PACS1, Phosphofurin acidic cluster sorting protein 1, Sus scrofa

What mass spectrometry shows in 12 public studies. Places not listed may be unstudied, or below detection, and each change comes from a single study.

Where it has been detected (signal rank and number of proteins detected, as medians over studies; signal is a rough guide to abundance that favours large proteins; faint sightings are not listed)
- caudate nucleus | #750 of 5100 (1 study)
- cerebral cortex | #730 of 4600 (1 study)
- heart left ventricle | #1300 of 3500 (1 study)
- left atrium | #1600 of 5200 (1 study)
- left ventricle | #1500 of 5000 (1 study)
- right ventricle | #1600 of 5000 (1 study)
- lung | #1800 of 6100 (1 study)
- right atrium | #1700 of 5200 (1 study)
- peripheral blood mononuclear cells | #1700 of 2800 (1 study)
- lung | #2500 of 4600 (1 study)
- pancreas | #2900 of 6500 (2 studies, 2100 to 3700)
- pancreatic ductal organoids | #4000 of 8300 (1 study)
- endometrium | #3400 of 5100 (1 study)
- longissimus dorsi muscle | #3400 of 5100 (1 study)
- anterior pituitary cells | #4300 of 6400 (1 study)